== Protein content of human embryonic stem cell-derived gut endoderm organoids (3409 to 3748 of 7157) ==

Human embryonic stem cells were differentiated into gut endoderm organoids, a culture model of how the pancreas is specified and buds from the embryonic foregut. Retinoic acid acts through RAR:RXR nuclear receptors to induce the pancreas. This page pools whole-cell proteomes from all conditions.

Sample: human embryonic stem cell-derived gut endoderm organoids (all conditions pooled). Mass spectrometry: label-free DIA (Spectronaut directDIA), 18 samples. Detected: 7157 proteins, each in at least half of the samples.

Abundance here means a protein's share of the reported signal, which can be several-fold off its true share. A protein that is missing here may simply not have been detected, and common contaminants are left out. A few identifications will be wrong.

Rank,Symbol,Description,Amount (ppm)
3409,KLHDC3,Kelch domain-containing protein 3,20
3410,VPS37C,Vacuolar protein sorting-associated protein 37C,20
3411,PRPF18,Pre-mRNA-splicing factor 18,19
3412,NET1,Neuroepithelial cell-transforming gene 1 protein,19
3413,TOR3A,Torsin-3A,19
3414,CLSTN1,Calsyntenin-1,19
3415,LAMTOR3,Ragulator complex protein LAMTOR3,19
3416,PDXP,Chronophin,19
3417,CAPN13,Calpain-13,19
3418,MRPS31,Small ribosomal subunit protein mS31,19
3419,VGLL4,Transcription cofactor vestigial-like protein 4,19
3420,CYP26A1,Cytochrome P450 26A1,19
3421,METTL17,"Ribosome assembly protein METTL17, mitochondrial",19
3422,TRIOBP,TRIO and F-actin-binding protein,19
3423,SNX15,Sorting nexin-15,19
3424,BLTP2,Bridge-like lipid transfer protein family member 2,19
3425,ABHD5,1-acylglycerol-3-phosphate O-acyltransferase ABHD5,19
3426,APOO,MICOS complex subunit MIC26,19
3427,GATA3,Trans-acting T-cell-specific transcription factor GATA-3,19
3428,ASF1A,Histone chaperone ASF1A,19
3429,CENPF,Centromere protein F,19
3430,SLC39A14,Metal cation symporter ZIP14,19
3431,NSL1,Kinetochore-associated protein NSL1 homolog,19
3432,SEMA3F,Semaphorin-3F,19
3433,MBOAT7,Membrane-bound acylglycerophosphatidylinositol O-acyltransferase MBOAT7,19
3434,FBXL12,F-box/LRR-repeat protein 12,19
3435,CBL,E3 ubiquitin-protein ligase CBL,19
3436,CSNK1G3,Casein kinase I isoform gamma-3,19
3437,MED12,Mediator of RNA polymerase II transcription subunit 12,19
3438,GATAD2B,Transcriptional repressor p66-beta,19
3439,KIF20A,Kinesin-like protein KIF20A,19
3440,BIN3,Bridging integrator 3,19
3441,DHX8,ATP-dependent RNA helicase DHX8,19
3442,MARK2,Serine/threonine-protein kinase MARK2,19
3443,ZNF48,Zinc finger protein 48,19
3444,ATL3,Atlastin-3,19
3445,GAN,Gigaxonin,19
3446,BAZ2A,Bromodomain adjacent to zinc finger domain protein 2A,19
3447,ATF7IP,Activating transcription factor 7-interacting protein 1,19
3448,PRKAB2,5'-AMP-activated protein kinase subunit beta-2,19
3449,MTR,Methionine synthase,19
3450,CDC42EP4,Cdc42 effector protein 4,19
3451,TOP3A,DNA topoisomerase 3-alpha,19
3452,RTKN,Rhotekin,19
3453,ADISSP,Adipose-secreted signaling protein,19
3454,ZC3H18,Zinc finger CCCH domain-containing protein 18,19
3455,ZNF217,Zinc finger protein 217,19
3456,UBAC2,Ubiquitin-associated domain-containing protein 2,19
3457,MKRN2,E3 ubiquitin-protein ligase makorin-2,19
3458,SUN1,SUN domain-containing protein 1,19
3459,ZNRD2,Protein ZNRD2,19
3460,MRPS35,Small ribosomal subunit protein mS35,19
3461,DHX57,Putative ATP-dependent RNA helicase DHX57,19
3462,SLC25A29,Mitochondrial basic amino acids transporter,19
3463,C1orf52,UPF0690 protein C1orf52,19
3464,PHC2,Polyhomeotic-like protein 2,19
3465,LMCD1,LIM and cysteine-rich domains protein 1,19
3466,RARS2,"Probable arginine--tRNA ligase, mitochondrial",19
3467,COMMD5,COMM domain-containing protein 5,19
3468,MCM3AP,Germinal-center associated nuclear protein,19
3469,ZNF525,Zinc finger protein 525,19
3470,LAMB2,Laminin subunit beta-2,19
3471,CRK,Adapter molecule crk,19
3472,PARP14,Protein mono-ADP-ribosyltransferase PARP14,19
3473,PTPN9,Tyrosine-protein phosphatase non-receptor type 9,19
3474,VRTN,Vertnin,19
3475,DLGAP4,Disks large-associated protein 4,19
3476,SRPK1,SRSF protein kinase 1,19
3477,MAX,Protein max,19
3478,POLR2E,"DNA-directed RNA polymerases I, II, and III subunit RPABC1",19
3479,CDIPT,CDP-diacylglycerol--inositol 3-phosphatidyltransferase,19
3480,CPXM1,Probable carboxypeptidase X1,19
3481,ATP6V1C1,V-type proton ATPase subunit C 1,19
3482,CNPY4,Protein canopy homolog 4,19
3483,SNAPIN,SNARE-associated protein Snapin,19
3484,COA7,Cytochrome c oxidase assembly factor 7,19
3485,ARMC6,Armadillo repeat-containing protein 6,19
3486,NME3,Nucleoside diphosphate kinase 3,19
3487,SKP2,S-phase kinase-associated protein 2,19
3488,CLIP1,CAP-Gly domain-containing linker protein 1,19
3489,ASCC2,Activating signal cointegrator 1 complex subunit 2,19
3490,UGCG,Ceramide glucosyltransferase,19
3491,PTPRF,Receptor-type tyrosine-protein phosphatase F,19
3492,CDC42BPB,Serine/threonine-protein kinase MRCK beta,19
3493,WDR70,WD repeat-containing protein 70,19
3494,RIPPLY3,Protein ripply3,19
3495,EXT2,Exostosin-2,19
3496,GNAI3,Guanine nucleotide-binding protein G(i) subunit alpha-3,19
3497,TRIP11,Thyroid receptor-interacting protein 11,19
3498,CAMKK2,Calcium/calmodulin-dependent protein kinase kinase 2,19
3499,DDX3Y,ATP-dependent RNA helicase DDX3Y,19
3500,FBLIM1,Filamin-binding LIM protein 1,19
3501,TRMT1L,tRNA (guanine(27)-N(2))-dimethyltransferase,19
3502,COX19,Cytochrome c oxidase assembly protein COX19,19
3503,GCA,Grancalcin,19
3504,BRD9,Bromodomain-containing protein 9,19
3505,SPECC1L,Cytospin-A,19
3506,NADK2,"NAD kinase 2, mitochondrial",19
3507,MRPL21,Large ribosomal subunit protein bL21m,19
3508,PPP1R18,"Isoform of Q6NYC8, PPP1R18",19
3509,DCUN1D1,DCN1-like protein 1,19
3510,REPIN1,DNA-binding protein REPIN1,19
3511,ZBTB12,Zinc finger and BTB domain-containing protein 12,19
3512,TACO1,Translational activator of cytochrome c oxidase 1,18
3513,NUBP1,Cytosolic Fe-S cluster assembly factor NUBP1,18
3514,RSU1,Ras suppressor protein 1,18
3515,BCL2L12,Bcl-2-like protein 12,18
3516,MAP7D3,MAP7 domain-containing protein 3,18
3517,ACOT8,Acyl-coenzyme A thioesterase 8,18
3518,DHX33,ATP-dependent RNA helicase DHX33,18
3519,RBM33,RNA-binding protein 33,18
3520,MPHOSPH8,M-phase phosphoprotein 8,18
3521,MIER1,Mesoderm induction early response protein 1,18
3522,TSKU,Tsukushi,18
3523,POGLUT2,Protein O-glucosyltransferase 2,18
3524,GATB,"Glutamyl-tRNA(Gln) amidotransferase subunit B, mitochondrial",18
3525,TOMM22,Mitochondrial import receptor subunit TOM22 homolog,18
3526,C2orf68,UPF0561 protein C2orf68,18
3527,DCHS1,Protocadherin-16,18
3528,GSK3B,Glycogen synthase kinase-3 beta,18
3529,SUMO3,"Isoform of P55854, Ubiquitin-like domain-containing protein",18
3530,CYTH2,Cytohesin-2,18
3531,SETD3,Actin-histidine N-methyltransferase,18
3532,TMEM126A,Transmembrane protein 126A,18
3533,NKRF,NF-kappa-B-repressing factor,18
3534,NT5DC3,5'-nucleotidase domain-containing protein 3,18
3535,SMC5,Structural maintenance of chromosomes protein 5,18
3536,POMP,Proteasome maturation protein,18
3537,L2HGDH,"L-2-hydroxyglutarate dehydrogenase, mitochondrial",18
3538,MRPL55,Large ribosomal subunit protein mL55,18
3539,RNASET2,Ribonuclease T2,18
3540,ANO10,Anoctamin-10,18
3541,ARHGEF40,Rho guanine nucleotide exchange factor 40,18
3542,TES,Testin,18
3543,HPS6,BLOC-2 complex member HPS6,18
3544,BCKDK,Branched-chain alpha-ketoacid dehydrogenase kinase,18
3545,TFB1M,"Dimethyladenosine transferase 1, mitochondrial",18
3546,N4BP2L2,NEDD4-binding protein 2-like 2,18
3547,PICALM,Phosphatidylinositol-binding clathrin assembly protein,18
3548,DIAPH2,Protein diaphanous homolog 2,18
3549,KIFC1,Kinesin-like protein KIFC1,18
3550,ADRM1,Proteasomal ubiquitin receptor ADRM1,18
3551,CDC20,Cell division cycle protein 20 homolog,18
3552,MAN1B1,"Endoplasmic reticulum mannosyl-oligosaccharide 1,2-alpha-mannosidase",18
3553,HLCS,Biotin--protein ligase,18
3554,TSPAN6,Tetraspanin-6,18
3555,CAMLG,Guided entry of tail-anchored proteins factor CAMLG,18
3556,DENND4C,DENN domain-containing protein 4C,18
3557,DDX51,ATP-dependent RNA helicase DDX51,18
3558,JCAD,Junctional cadherin 5-associated protein,18
3559,TMX2,Thioredoxin-related transmembrane protein 2,18
3560,RDH13,Retinol dehydrogenase 13,18
3561,ATXN7L3,Ataxin-7-like protein 3,18
3562,ELMO1,Engulfment and cell motility protein 1,18
3563,PCCA,"Propionyl-CoA carboxylase alpha chain, mitochondrial",18
3564,NUDCD3,NudC domain-containing protein 3,18
3565,SARS2,"Serine--tRNA ligase, mitochondrial",18
3566,SLC4A2,Anion exchange protein 2,18
3567,GNAS,Guanine nucleotide-binding protein G(s) subunit alpha isoforms short,18
3568,ADAMTS12,A disintegrin and metalloproteinase with thrombospondin motifs 12,18
3569,MRPL16,Large ribosomal subunit protein uL16m,18
3570,INTS13,Integrator complex subunit 13,18
3571,VPS13C,Intermembrane lipid transfer protein VPS13C,18
3572,EXOSC7,Exosome complex component RRP42,18
3573,MAD2L2,Mitotic spindle assembly checkpoint protein MAD2B,18
3574,ANKS1A,Ankyrin repeat and SAM domain-containing protein 1A,18
3575,BCL9,B-cell CLL/lymphoma 9 protein,18
3576,OCLN,Occludin,18
3577,FAM110B,Protein FAM110B,18
3578,WWOX,WW domain-containing oxidoreductase,18
3579,RPUSD4,"Pseudouridylate synthase RPUSD4, mitochondrial",18
3580,FAM234A,Protein FAM234A,18
3581,GGA1,ADP-ribosylation factor-binding protein GGA1,18
3582,ZFAND3,AN1-type zinc finger protein 3,18
3583,DCAF5,DDB1- and CUL4-associated factor 5,18
3584,NHLRC2,NHL repeat-containing protein 2,18
3585,HLTF,Helicase-like transcription factor,18
3586,PRPF38A,Pre-mRNA-splicing factor 38A,18
3587,MRPL43,Large ribosomal subunit protein mL43,18
3588,ZNF787,Zinc finger protein 787,18
3589,PIAS1,E3 SUMO-protein ligase PIAS1,18
3590,SUCLG1,"Succinate--CoA ligase [ADP/GDP-forming] subunit alpha, mitochondrial",18
3591,RBM5,RNA-binding protein 5,18
3592,TSPAN14,Tetraspanin-14,18
3593,GATM,"Glycine amidinotransferase, mitochondrial",18
3594,TPST2,Protein-tyrosine sulfotransferase 2,18
3595,GSTZ1,"Isoform of O43708, Maleylacetoacetate isomerase",18
3596,COL2A1,Collagen alpha-1(II) chain,18
3597,NECTIN1,Nectin-1,18
3598,CDK5RAP3,CDK5 regulatory subunit-associated protein 3,18
3599,PLA2G15,Lysosomal phospholipase A and acyltransferase,18
3600,IGFBP6,Insulin-like growth factor-binding protein 6,18
3601,RASA1,Ras GTPase-activating protein 1,18
3602,NAXD,ATP-dependent (S)-NAD(P)H-hydrate dehydratase,18
3603,PDPK1,3-phosphoinositide-dependent protein kinase 1,17
3604,AFF4,AF4/FMR2 family member 4,17
3605,TUBGCP2,Gamma-tubulin complex component 2,17
3606,RRM2,Ribonucleoside-diphosphate reductase subunit M2,17
3607,SH3BP4,SH3 domain-binding protein 4,17
3608,BCL10,B-cell lymphoma/leukemia 10,17
3609,WASHC2A,"Isoform of Q641Q2, CAP-ZIP_m domain-containing protein",17
3610,C2orf49,Ashwin,17
3611,HSCB,Iron-sulfur cluster co-chaperone protein HscB,17
3612,PRTFDC1,Phosphoribosyltransferase domain-containing protein 1,17
3613,RNF214,RING finger protein 214,17
3614,SEC14L2,SEC14-like protein 2,17
3615,ATP6V1G1,V-type proton ATPase subunit G 1,17
3616,PLK1,Serine/threonine-protein kinase PLK1,17
3617,PHF14,PHD finger protein 14,17
3618,THAP11,THAP domain-containing protein 11,17
3619,SLC35E1,Solute carrier family 35 member E1,17
3620,HSD17B7,3-keto-steroid reductase/17-beta-hydroxysteroid dehydrogenase 7,17
3621,GTSE1,G2 and S phase-expressed protein 1,17
3622,FDX2,"Ferredoxin-2, mitochondrial",17
3623,TERF2IP,Telomeric repeat-binding factor 2-interacting protein 1,17
3624,LSM7,U6 snRNA-associated Sm-like protein LSm7,17
3625,EIF4ENIF1,Eukaryotic translation initiation factor 4E transporter,17
3626,QSOX2,Sulfhydryl oxidase 2,17
3627,ECHDC1,Ethylmalonyl-CoA decarboxylase,17
3628,BAD,Bcl2-associated agonist of cell death,17
3629,ECI2,Enoyl-CoA delta isomerase 2,17
3630,CHMP7,Charged multivesicular body protein 7,17
3631,ABCC4,ATP-binding cassette sub-family C member 4,17
3632,MRPL40,Large ribosomal subunit protein mL40,17
3633,ALKBH4,Alpha-ketoglutarate-dependent dioxygenase alkB homolog 4,17
3634,FKBP8,Peptidyl-prolyl cis-trans isomerase FKBP8,17
3635,ZHX3,Zinc fingers and homeoboxes protein 3,17
3636,POLE,DNA polymerase epsilon catalytic subunit A,17
3637,SMG6,Telomerase-binding protein EST1A,17
3638,GNAO1,Guanine nucleotide-binding protein G(o) subunit alpha,17
3639,AUP1,Lipid droplet-regulating VLDL assembly factor AUP1,17
3640,REPS2,RalBP1-associated Eps domain-containing protein 2,17
3641,DERPC,Decreased expression in renal and prostate cancer protein,17
3642,SPCS3,Signal peptidase complex subunit 3,17
3643,PURB,Transcriptional regulator protein Pur-beta,17
3644,CDK5,Cyclin-dependent kinase 5,17
3645,KIAA2013,Uncharacterized protein KIAA2013,17
3646,TSPAN3,Tetraspanin-3,17
3647,TMUB1,Transmembrane and ubiquitin-like domain-containing protein 1,17
3648,GGA3,ADP-ribosylation factor-binding protein GGA3,17
3649,TRAPPC8,Trafficking protein particle complex subunit 8,17
3650,CEP76,Centrosomal protein of 76 kDa,17
3651,DRAP1,Dr1-associated corepressor,17
3652,NADSYN1,Glutamine-dependent NAD(+) synthetase,17
3653,SLC12A9,Solute carrier family 12 member 9,17
3654,MPZL1,Myelin protein zero-like protein 1,17
3655,LIMK2,LIM domain kinase 2,17
3656,PPIL1,Peptidyl-prolyl cis-trans isomerase-like 1,17
3657,CSNK1G1,Casein kinase I isoform gamma-1,17
3658,HMOX1,Heme oxygenase 1,17
3659,KIAA1671,Uncharacterized protein KIAA1671,17
3660,PPP1R12C,Protein phosphatase 1 regulatory subunit 12C,17
3661,CXorf38,Uncharacterized protein CXorf38,17
3662,ALDH4A1,"Delta-1-pyrroline-5-carboxylate dehydrogenase, mitochondrial",17
3663,GLMN,Glomulin,17
3664,TFB2M,"Dimethyladenosine transferase 2, mitochondrial",17
3665,SIX5,Homeobox protein SIX5,17
3666,ZBED1,E3 SUMO-protein ligase ZBED1,17
3667,CCDC85C,Coiled-coil domain-containing protein 85C,17
3668,LAMC3,Laminin subunit gamma-3,17
3669,DRG2,Developmentally-regulated GTP-binding protein 2,17
3670,VPS26C,Vacuolar protein sorting-associated protein 26C,17
3671,P3H3,Prolyl 3-hydroxylase 3,17
3672,SETD2,Histone-lysine N-methyltransferase SETD2,17
3673,PAPOLG,Poly(A) polymerase gamma,17
3674,EGFLAM,Pikachurin,17
3675,SLU7,Pre-mRNA-splicing factor SLU7,17
3676,DCAF1,DDB1- and CUL4-associated factor 1,17
3677,CD320,CD320 antigen,17
3678,TNRC18,Trinucleotide repeat-containing gene 18 protein,17
3679,KRI1,Protein KRI1 homolog,17
3680,COPS7B,COP9 signalosome complex subunit 7b,17
3681,TXN2,"Thioredoxin, mitochondrial",17
3682,HAGH,"Hydroxyacylglutathione hydrolase, mitochondrial",17
3683,MED20,Mediator of RNA polymerase II transcription subunit 20,17
3684,SLC30A1,Proton-coupled zinc antiporter SLC30A1,17
3685,COG6,Conserved oligomeric Golgi complex subunit 6,17
3686,FHL3,Four and a half LIM domains protein 3,17
3687,MRPL3,Large ribosomal subunit protein uL3m,17
3688,POLG,DNA polymerase subunit gamma-1,17
3689,LACTB2,Endoribonuclease LACTB2,17
3690,COG1,Conserved oligomeric Golgi complex subunit 1,17
3691,AKAP8L,A-kinase anchor protein 8-like,17
3692,DSN1,Kinetochore-associated protein DSN1 homolog,17
3693,ORC5,Origin recognition complex subunit 5,17
3694,PRXL2B,Prostamide/prostaglandin F synthase,17
3695,PTPRS,Receptor-type tyrosine-protein phosphatase S,17
3696,ANKFY1,Rabankyrin-5,17
3697,IFT74,Intraflagellar transport protein 74 homolog,17
3698,TASOR2,"Isoform of Q5VWN6, Protein TASOR 2",17
3699,ARFGAP3,ADP-ribosylation factor GTPase-activating protein 3,17
3700,ACP3,Prostatic acid phosphatase,17
3701,UTP11,Probable U3 small nucleolar RNA-associated protein 11,17
3702,STX16,Syntaxin-16,17
3703,DMAP1,DNA methyltransferase 1-associated protein 1,17
3704,ARRB1,Beta-arrestin-1,17
3705,SMG1,"Isoform of Q96Q15, Non-specific serine/threonine protein kinase",17
3706,DDX28,Probable ATP-dependent RNA helicase DDX28,17
3707,ACOX1,Peroxisomal acyl-coenzyme A oxidase 1,17
3708,MGAT2,"Alpha-1,6-mannosyl-glycoprotein 2-beta-N-acetylglucosaminyltransferase",17
3709,MRPL22,Large ribosomal subunit protein uL22m,17
3710,NELFCD,Negative elongation factor C/D,17
3711,POM121C,Nuclear envelope pore membrane protein POM 121C,17
3712,REPS1,RalBP1-associated Eps domain-containing protein 1,17
3713,AUH,"Methylglutaconyl-CoA hydratase, mitochondrial",17
3714,PRTG,Protogenin,17
3715,PGGT1B,Geranylgeranyl transferase type-1 subunit beta,17
3716,ESYT2,Extended synaptotagmin-2,17
3717,RAI14,Ankycorbin,17
3718,CCNB1,G2/mitotic-specific cyclin-B1,17
3719,FKBP15,FK506-binding protein 15,17
3720,CHCHD6,MICOS complex subunit MIC25,17
3721,CLCN5,H(+)/Cl(-) exchange transporter 5,17
3722,DYNC1I1,Cytoplasmic dynein 1 intermediate chain 1,17
3723,FXR2,RNA-binding protein FXR2,17
3724,MED13L,Mediator of RNA polymerase II transcription subunit 13-like,16
3725,BRCC3,Lys-63-specific deubiquitinase BRCC36,16
3726,FKBPL,FK506-binding protein-like,16
3727,DPP10,Inactive dipeptidyl peptidase 10,16
3728,RPF1,Ribosome production factor 1,16
3729,C3orf38,Uncharacterized protein C3orf38,16
3730,UAP1L1,UDP-N-acetylhexosamine pyrophosphorylase-like protein 1,16
3731,SPPL2B,Signal peptide peptidase-like 2B,16
3732,NDUFA6,NADH dehydrogenase [ubiquinone] 1 alpha subcomplex subunit 6,16
3733,GPAA1,GPI-anchor transamidase component GPAA1,16
3734,ACSF2,"Medium-chain acyl-CoA ligase ACSF2, mitochondrial",16
3735,ITGA6,Integrin alpha-6,16
3736,GPC4,Glypican-4,16
3737,ARSA,Arylsulfatase A,16
3738,PLGRKT,Plasminogen receptor (KT),16
3739,CHPF,Chondroitin sulfate synthase 2,16
3740,RILPL1,RILP-like protein 1,16
3741,UBAP2,Ubiquitin-associated protein 2,16
3742,TBC1D10B,TBC1 domain family member 10B,16
3743,PDHX,"Pyruvate dehydrogenase protein X component, mitochondrial",16
3744,QSOX1,Sulfhydryl oxidase 1,16
3745,EPC2,Enhancer of polycomb homolog 2,16
3746,MRPL42,Large ribosomal subunit protein mL42,16
3747,NCK1,SH2/SH3 adapter protein NCK1,16
3748,DYM,Dymeclin,16